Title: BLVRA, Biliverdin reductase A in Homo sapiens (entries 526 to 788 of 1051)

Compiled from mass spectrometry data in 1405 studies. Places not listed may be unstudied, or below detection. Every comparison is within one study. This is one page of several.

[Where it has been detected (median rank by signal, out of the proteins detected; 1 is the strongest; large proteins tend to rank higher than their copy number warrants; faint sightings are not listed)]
  SK-N-BE(2) cells (Homo sapiens with Human alphaherpesvirus 3) [rank 1500 of 5600 (1 study)]
  LN-18 cells [rank 950 of 2300 (1 study)]
  HFFF-TERT fibroblasts [rank 1700 of 6900 (2 studies, 1100 to 2200)]
  Huh7 cells [rank 1700 of 7200 (11 studies, middle half 1300 to 2400)]
  saliva [rank 630 of 970 (4 studies, 470 to 730)]
  NT2-D1 cells [rank 1400 of 4800 (1 study)]
  SUP-T1 cells [rank 1100 of 2700 (2 studies, 700 to 1400)]
  KARPAS-45 cells [rank 1200 of 3400 (1 study)]
  dental pulp [rank 600 of 870 (1 study)]
  cerebellar white matter [rank 610 of 890 (1 study)]
  HFFF-TERT fibroblasts (Homo sapiens with Vaccinia virus) [rank 1700 of 6900 (2 studies, 1100 to 2300)]
  aortic smooth muscle cells [rank 1500 of 5300 (1 study)]
  lung microvascular endothelial cells [rank 1400 of 4600 (1 study)]
  T24 cells [rank 1100 of 3000 (3 studies, 550 to 1100)]
  Hs68 cells [rank 690 of 1200 (1 study)]
  SK-N-SH cells [rank 1200 of 3300 (1 study)]
  SK-MEL-2 cells [rank 1700 of 6600 (1 study)]
  pluripotent stem cells [rank 1600 of 5600 (1 study)]
  spleen [rank 1200 of 3200 (1 study)]
  PeTa cells [rank 1300 of 3700 (1 study)]
  SCC13 cells [rank 1400 of 4400 (1 study)]
  cardiac microtissue [rank 1200 of 3300 (1 study)]
  Huh7 cells (Homo sapiens with SARS coronavirus) [rank 1700 of 6500 (1 study)]
  SK-N-BE(2) cells [rank 1700 of 6600 (2 studies, 1600 to 1800)]
  left ventricle myocardium [rank 1100 of 2700 (2 studies)]
  MDA-MB-231-LM2 cells [rank 1600 of 5600 (1 study)]
  white matter [rank 1200 of 3100 (4 studies, 980 to 1200)]
  appendix [rank 940 of 2000 (1 study)]
  AML cells [rank 1700 of 6300 (2 studies, 950 to 2400)]
  HepaRG cells [rank 990 of 2200 (2 studies, 980 to 1000)]
  iPSC-derived neuronal cells [rank 1800 of 7600 (1 study)]
  right atrium [rank 1500 of 5200 (2 studies)]
  cardiac organoids [rank 1500 of 5200 (2 studies, 1200 to 1900)]
  premotor cortex [rank 1300 of 3700 (1 study)]
  cancer cell lines [rank 1800 of 6900 (2 studies, 740 to 2800)]
  skeletal muscle myotubes [rank 1200 of 3400 (2 studies, 1100 to 1400)]
  AC16 cells (Homo sapiens with Severe acute respiratory syndrome coronavirus 2) [rank 1400 of 4400 (1 study)]
  colon [rank 1400 of 4300 (8 studies, middle half 1200 to 1800)]
  SW1463 cells [rank 2000 of 8600 (1 study)]
  LNCaP AI cells [rank 1800 of 6700 (1 study)]
  LS1034 cells [rank 1900 of 7900 (1 study)]
  dorsolateral prefrontal cortex [rank 1100 of 2800 (1 study)]
  Hs 578T cells [rank 1600 of 5600 (2 studies, 1200 to 2000)]
  pancreatic duct-like organoids [rank 1600 of 5200 (2 studies, 1400 to 1700)]
  Huh7 cells (Homo sapiens with Zika virus) [rank 920 of 1800 (1 study)]
  cortical neurons [rank 1000 of 2200 (1 study)]
  right ventricle myocardium [rank 1100 of 2600 (1 study)]
  kidney cortex [rank 1500 of 4600 (2 studies, 1300 to 1600)]
  pancreatic stroma [rank 970 of 2000 (1 study)]
  metastatic tumor [rank 990 of 2100 (1 study)]
  parietal cortex [rank 1300 of 3700 (1 study)]
  Ewing sarcoma xenograft tumors (Homo sapiens with Mus musculus) [rank 1600 of 5600 (1 study)]
  iPSC-derived myoblasts [rank 1600 of 5700 (1 study)]
  osteoblasts [rank 1800 of 7100 (1 study)]
  RD cells [rank 1900 of 7700 (2 studies, 640 to 3200)]
  MCF7-TR cells [rank 780 of 1300 (1 study)]
  Huh7 cells (Homo sapiens with Poliovirus) [rank 930 of 1800 (1 study)]
  mature scar [rank 830 of 1400 (1 study)]
  iPSC-derived cardiac cells [rank 1800 of 6800 (1 study)]
  bone marrow leukemic blasts [rank 1000 of 2200 (1 study)]
  HUVEC-CS cells [rank 1700 of 5900 (1 study)]
  HFFF2 cells (Homo sapiens with Human betaherpesvirus 5) [rank 1800 of 6800 (1 study)]
  293T cells (Homo sapiens with Severe acute respiratory syndrome coronavirus 2) [rank 1900 of 7600 (1 study)]
  heart [rank 1200 of 2800 (5 studies, 980 to 1300)]
  prostate tumor xenograft [rank 860 of 1500 (1 study)]
  prefrontal cortex [rank 900 of 1600 (3 studies, 500 to 1200)]
  WaGa cells (Homo sapiens with Merkel cell polyomavirus) [rank 1400 of 4200 (1 study)]
  urothelial cells [rank 1900 of 7500 (1 study)]
  small airway [rank 1100 of 2600 (1 study)]
  SIG-M5 cells [rank 1700 of 5800 (1 study)]
  HPNE cells [rank 1600 of 4900 (1 study)]
  hippocampus [rank 1400 of 4200 (3 studies, 1400 to 2500)]
  melanoma tumor [rank 1200 of 2700 (1 study)]
  urothelial cells (Homo sapiens with BK polyomavirus) [rank 1900 of 7500 (1 study)]
  LS180 cells [rank 2300 of 11000 (1 study)]
  BT40 cells [rank 1500 of 4600 (1 study)]
  bone marrow plasma cells [rank 1600 of 4900 (2 studies, 1200 to 1900)]
  293T cells [rank 1600 of 5400 (2 studies, 1300 to 2000)]
  HT-29 cells [rank 2100 of 9100 (3 studies, 1100 to 4500)]
  naive T cells [rank 1700 of 5400 (1 study)]
  HPAF-II cells [rank 1200 of 2700 (3 studies, 1200 to 1400)]
  Hs 766T cells [rank 1100 of 2400 (2 studies, 1000 to 1200)]
  A375R cells [rank 1700 of 5600 (1 study)]
  bone marrow mesenchymal progenitor cells [rank 1300 of 3500 (1 study)]
  SW48 cells [rank 1300 of 3400 (1 study)]
  HPB-ALL cells [rank 1300 of 3200 (1 study)]
  bone marrow mesenchymal stromal cells [rank 1600 of 4800 (2 studies, 980 to 2200)]
  A431 cells [rank 1800 of 6200 (4 studies, 1500 to 2700)]
  ERα-CALUX cells [rank 1600 of 4700 (1 study)]
  HCT116 cells [rank 1700 of 5300 (33 studies, middle half 1400 to 2000)]
  thyroid [rank 1000 of 2000 (2 studies, 910 to 1200)]
  KYSE-270 cells [rank 2100 of 8300 (1 study)]
  enteroids [rank 1800 of 6300 (1 study)]
  NCI-H929 cells [rank 2100 of 8500 (1 study)]
  SiHa cells (Homo sapiens with Human papillomavirus type 16) [rank 1500 of 3900 (1 study)]
  right atrial appendage [rank 1500 of 3900 (1 study)]
  A673 cells [rank 1800 of 5900 (2 studies, 1400 to 2200)]
  pancreatic tumor epithelium [rank 1300 of 3200 (1 study)]
  epithelial cells [rank 1300 of 2900 (1 study)]
  astrocytes (Homo sapiens with Severe acute respiratory syndrome coronavirus 2) [rank 1800 of 5600 (1 study)]
  luminal progenitor cells [rank 1800 of 5800 (1 study)]
  HFFF-TERT fibroblasts (Homo sapiens with human cytomegalovirus) [rank 1800 of 5800 (1 study)]
  placenta [rank 1100 of 2000 (2 studies, 730 to 1400)]
  ABC-1 cells [rank 1400 of 3300 (1 study)]
  Calu-3 cells [rank 2000 of 7400 (2 studies, 1200 to 2900)]
  dermal interstitial fluid [rank 860 of 1300 (1 study)]
  JSQ-3 cells [rank 1400 of 3300 (1 study)]
  pluripotent stem cell-derived neurons [rank 1500 of 4100 (1 study)]
  renal proximal tubular epithelial cells [rank 2100 of 7500 (1 study)]
  patient-derived tumoroids [rank 2000 of 6600 (1 study)]
  hepatic stellate cells [rank 1900 of 6400 (1 study)]
  renal proximal tubular epithelial cells (Homo sapiens with BK polyomavirus) [rank 2100 of 7500 (1 study)]
  PEER cells [rank 1400 of 3400 (1 study)]
  menstrual blood-derived mesenchymal stem cells [rank 860 of 1300 (1 study)]
  H1944 cells [rank 1200 of 2700 (1 study)]
  HPAC cells [rank 1200 of 2400 (1 study)]
  uterine fluid [rank 1200 of 2400 (1 study)]
  HT-1080 cells [rank 1700 of 5000 (5 studies, 1100 to 2000)]
  KG-1a cells [rank 1900 of 6000 (1 study)]
  entorhinal cortex [rank 1700 of 4800 (1 study)]
  lymph node [rank 1100 of 2000 (1 study)]
  SQ20B cells [rank 1400 of 3200 (1 study)]
  adipose-derived stem cells [rank 1400 of 3100 (1 study)]
  OVCAR-3 cells [rank 2300 of 8700 (2 studies, 810 to 3800)]
  type 1 skeletal muscle fibers [rank 1100 of 1900 (1 study)]
  NCI-H1650 cells [rank 1400 of 3300 (1 study)]
  urothelial tumoroids [rank 1500 of 3800 (1 study)]
  rectal cancer [rank 1600 of 4000 (1 study)]
  pheochromocytoma cells [rank 1500 of 3600 (1 study)]
  U937 cells [rank 1800 of 5400 (6 studies, 1300 to 2500)]
  HK-2 cells [rank 1700 of 4600 (2 studies, 1500 to 1900)]
  pancreatic islets [rank 1700 of 4700 (3 studies, 1000 to 2100)]
  HFF-1 cells (Homo sapiens with Human betaherpesvirus 5) [rank 1800 of 5100 (1 study)]
  astrocytes (Homo sapiens with Human immunodeficiency virus 1 with Severe acute respiratory syndrome coronavirus 2) [rank 1900 of 5600 (1 study)]
  perirhinal cortex [rank 1800 of 4900 (1 study)]
  KM12 cells [rank 2100 of 6700 (1 study)]
  exocrine pancreas parenchyma [rank 1300 of 2500 (1 study)]
  Expi293F cells [rank 1500 of 3400 (1 study)]
  HPDE cells [rank 1300 of 2500 (1 study)]
  OVCAR-8 cells [rank 2000 of 6300 (2 studies, 1800 to 2300)]
  UPMD2 cells [rank 1500 of 3200 (1 study)]
  EA.hy926 cells [rank 2300 of 7900 (2 studies, 1800 to 2800)]
  temporal artery [rank 1700 of 4200 (1 study)]
  Huh7 cells (Homo sapiens with Severe acute respiratory syndrome coronavirus 2) [rank 2000 of 5900 (2 studies, 1400 to 2600)]
  Kasumi-1 cells [rank 1700 of 4300 (2 studies, 980 to 2400)]
  RC-K8 cells [rank 2300 of 7800 (1 study)]
  HFFF2 cells [rank 2100 of 6700 (1 study)]
  fibroblasts [rank 2200 of 6800 (5 studies, 1100 to 2600)]
  THP-1 cells (Homo sapiens with Semliki Forest virus) [rank 1800 of 4900 (1 study)]
  gastric cancer cell lines [rank 2300 of 7500 (1 study)]
  iPS cells [rank 1600 of 3800 (4 studies, 710 to 1800)]
  SGBS preadipocytes [rank 1400 of 2600 (1 study)]
  liver [rank 1800 of 4800 (18 studies, middle half 1600 to 2100)]
  MEL202 R625G-DEG cells [rank 2400 of 7900 (1 study)]
  osteosarcoma cells [rank 2200 of 7100 (1 study)]
  kidney tubulointerstitium [rank 2200 of 6800 (1 study)]
  HCA2 fibroblasts [rank 1200 of 2000 (1 study)]
  occipital artery [rank 1800 of 4200 (1 study)]
  NCI-H1568 cells [rank 2300 of 7200 (1 study)]
  H1688 cells [rank 1300 of 2200 (1 study)]
  NIH:OVCAR-3 cells [rank 1900 of 4900 (1 study)]
  H1975 cells [rank 1500 of 3000 (1 study)]
  OCI-AML3 cells [rank 1800 of 4300 (3 studies, 1400 to 2600)]
  pancreatic ductal adenocarcinoma xenograft (Homo sapiens with Mus musculus) [rank 1400 of 2800 (1 study)]
  CD3+ T cells [rank 1500 of 3100 (1 study)]
  colon mucosa [rank 1700 of 3700 (4 studies, 1100 to 2100)]
  bone marrow stromal stem cells [rank 1700 of 3700 (1 study)]
  RMG-1 cells [rank 1400 of 2500 (1 study)]
  tumor-associated macrophages [rank 1900 of 4700 (2 studies, 340 to 3400)]
  DKFZ-BT66 cells [rank 2100 of 5700 (1 study)]
  ileum [rank 1700 of 3500 (1 study)]
  lymphoma cell lines [rank 2700 of 9100 (1 study)]
  Huh-7 Lunet cells [rank 1400 of 2700 (1 study)]
  iPSC-derived microglia [rank 1900 of 4800 (4 studies, 660 to 3100)]
  SUIT-2.028 cells [rank 1200 of 1700 (1 study)]
  differentiated neural progenitor cells [rank 2200 of 5900 (1 study)]
  urine [rank 1300 of 2300 (2 studies, 1100 to 1600)]
  peripheral blood AML blasts [rank 2100 of 5500 (1 study)]
  MO3.13 cells [rank 1600 of 3100 (1 study)]
  Caco-2 cells [rank 2100 of 5700 (4 studies, 620 to 4400)]
  jejunal mucosa [rank 2300 of 6400 (1 study)]
  amnion [rank 1300 of 2100 (1 study)]
  CD8+ T cell clones [rank 1500 of 2800 (1 study)]
  colorectal adenoma [rank 2100 of 5200 (2 studies, 2000 to 2100)]
  peripheral blood leukemia cells [rank 2200 of 5600 (3 studies, 1200 to 2800)]
  2102Ep cells [rank 1600 of 3200 (1 study)]
  giant cell tumor of bone cells [rank 2400 of 7000 (1 study)]
  brown adipocytes [rank 1600 of 3100 (1 study)]
  DKFZ-BT40 cells [rank 2200 of 5600 (1 study)]
  glioblastoma primary cells [rank 1700 of 3200 (1 study)]
  fibroblasts (Homo sapiens with Murine respirovirus) [rank 2500 of 7300 (1 study)]
  BT12 cells [rank 1400 of 2400 (1 study)]
  IMR-32 cells [rank 1700 of 3200 (1 study)]
  ReN-derived astrocytes [rank 1400 of 2300 (1 study)]
  AMO-1 cells [rank 1900 of 3900 (2 studies, 1100 to 2700)]
  embryoid bodies [rank 2500 of 7200 (1 study)]
  placental villi [rank 1700 of 3200 (1 study)]
  KBM-7 cells [rank 2600 of 7500 (1 study)]
  frontal lobe [rank 1600 of 3000 (1 study)]
  A1847 cells [rank 2000 of 4400 (1 study)]
  UPMM2 cells [rank 1600 of 3000 (1 study)]
  bile duct [rank 2000 of 4600 (1 study)]
  placental villi (Homo sapiens with Zika virus) [rank 1700 of 3200 (1 study)]
  meibomian gland carcinoma cells [rank 1900 of 3800 (1 study)]
  amniotic fluid cells [rank 1600 of 2700 (1 study)]
  PL45 cells [rank 1500 of 2500 (1 study)]
  WM-266-4 cells [rank 1500 of 2500 (1 study)]
  trophectoderm-like cells [rank 2900 of 8600 (1 study)]
  Caco-2 cells (Homo sapiens with Severe acute respiratory syndrome coronavirus 2) [rank 2200 of 5100 (4 studies, 1900 to 2400)]
  granulosa cells [rank 2000 of 4000 (4 studies, 1000 to 2500)]
  Capan-2 cells [rank 1900 of 3700 (2 studies, 1500 to 2300)]
  NUGC cells [rank 1500 of 2200 (1 study)]
  NCI-H838 cells [rank 1700 of 3100 (1 study)]
  Huh7 xenograft tumor (Homo sapiens with Mus musculus) [rank 2100 of 4400 (1 study)]
  proximal tubular epithelial cells [rank 2500 of 6400 (1 study)]
  HL-60 cells [rank 1900 of 3800 (3 studies, 1200 to 2100)]
  valve interstitial cells [rank 2700 of 7600 (1 study)]
  cultured breast cell line [rank 2600 of 6900 (1 study)]
  chronic lymphocytic leukemia cells [rank 2000 of 3800 (3 studies, 1900 to 2300)]
  pancreatic neuroendocrine neoplasm [rank 2700 of 7000 (1 study)]
  nasal mucosa [rank 2000 of 4000 (1 study)]
  HSMM-C3 cells [rank 2100 of 4100 (1 study)]
  iPSC-derived midbrain progenitor cells [rank 2700 of 6700 (1 study)]
  143B cells [rank 2200 of 4500 (1 study)]
  OMM2.3 cells [rank 1900 of 3300 (1 study)]
  CA1 region of hippocampus [rank 2400 of 5300 (1 study)]
  myospheres [rank 1600 of 2500 (1 study)]
  blastocyst [rank 2500 of 5800 (1 study)]
  PEO1 cells [rank 2600 of 6300 (1 study)]
  motor cortex [rank 1800 of 3000 (1 study)]
  colorectal cancer organoids [rank 2600 of 6300 (2 studies, 1200 to 4100)]
  HFFF-TERT fibroblasts (Homo sapiens with Human betaherpesvirus 5) [rank 2800 of 7000 (2 studies, 2100 to 3500)]
  1BR3-hTERT cells [rank 2800 of 7400 (1 study)]
  myocardium [rank 1800 of 2800 (1 study)]
  LM2 cells [rank 2900 of 7400 (1 study)]
  OV231 cells [rank 2800 of 7200 (1 study)]
  TIG-3 cells [rank 2800 of 6700 (1 study)]
  SK-MEL-239 cells [rank 2300 of 4700 (1 study)]
  fibroblasts (Homo sapiens with Human betaherpesvirus 5) [rank 2800 of 6900 (1 study)]
  CHME3 cells [rank 2100 of 3800 (1 study)]
  NCI-H23 cells [rank 2700 of 6100 (2 studies, 2300 to 3100)]
  NALM-6 cells [rank 3100 of 8100 (1 study)]
  GP2d cells [rank 2700 of 6200 (1 study)]
  SU.86.86 cells [rank 3100 of 7900 (1 study)]
  colon organoids [rank 2000 of 3300 (3 studies, 1400 to 3800)]
  HaCaT cells (Homo sapiens with Human alphaherpesvirus 1) [rank 2600 of 5800 (1 study)]
  embryonic stem cells [rank 3000 of 7200 (5 studies, 2300 to 3800)]
  HCT-15 cells [rank 2700 of 5900 (2 studies, 1000 to 4400)]
  kidney tubules [rank 2500 of 5000 (1 study)]
  WPMY-1 cells [rank 2000 of 3100 (1 study)]
  acute myeloid leukemia cells [rank 2400 of 4300 (1 study)]
  brainstem organoids [rank 2000 of 3000 (1 study)]
  A431/CCKBR cells [rank 2200 of 3500 (1 study)]
  iPSC-derived cardioids [rank 2600 of 4600 (1 study)]
  CuFi-5 cells [rank 2400 of 3700 (1 study)]
  hepatocytes [rank 2700 of 4500 (1 study)]
  HMC3 cells [rank 3600 of 8100 (2 studies, 2100 to 5100)]
  HEK293T cells (Homo sapiens with Severe acute respiratory syndrome coronavirus 2) [rank 2900 of 5200 (1 study)]
  transplanted colon organoids [rank 2800 of 4700 (1 study)]
  OECM-1 cells [rank 3400 of 6700 (1 study)]
  T-ALL cells [rank 3600 of 7500 (1 study)]
  induced hepatocytes [rank 3300 of 5900 (1 study)]
  KM12L4a cells [rank 3200 of 5600 (1 study)]